## ACSF2 (Medium-chain acyl-CoA ligase ACSF2, mitochondrial) in Bos taurus

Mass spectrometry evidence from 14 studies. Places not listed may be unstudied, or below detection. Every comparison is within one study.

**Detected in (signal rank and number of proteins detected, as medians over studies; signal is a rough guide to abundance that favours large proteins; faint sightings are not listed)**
• rumen epithelium: #140 of 3000 (1 study)
• granulosa cells: #540 of 4100 (1 study)
• rumen wall: #240 of 560 (1 study)
• kidney: #940 of 5200 (1 study)
• peripheral blood lymphocytes: #670 of 1900 (1 study)
• testis: #1000 of 4400 (1 study)
• anterior pituitary: #1100 of 3800 (1 study)
• myoblasts: #1300 of 4800 (1 study)
• MDBK cells (Bos taurus with Caprine alphaherpesvirus 1): #1200 of 3100 (1 study)
• MDBK cells: #1300 of 3100 (1 study)
• cumulus cells: #1200 of 2100 (1 study)
• arcuate nucleus: #1800 of 4300 (1 study)
• submandibular gland: #2100 of 3100 (1 study)

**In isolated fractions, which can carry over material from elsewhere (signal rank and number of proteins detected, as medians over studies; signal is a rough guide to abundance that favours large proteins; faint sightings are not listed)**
• heart, mitochondria: #320 of 3500 (1 study)
• ovarian cortex, decellularized extracellular matrix: #510 of 1900 (1 study)
• oviduct, decellularized extracellular matrix: #690 of 2500 (1 study)

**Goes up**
• conventional differentiation medium vs undifferentiated myoblasts in myoblast medium — primary bovine myoblast lines derived from skeletal muscle and expanded in culture — 2.2× (n=2)

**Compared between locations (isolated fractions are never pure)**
• ovarian cortex vs ovarian medulla — Bos taurus decellularized extracellular matrix — 1.7× higher (n=10)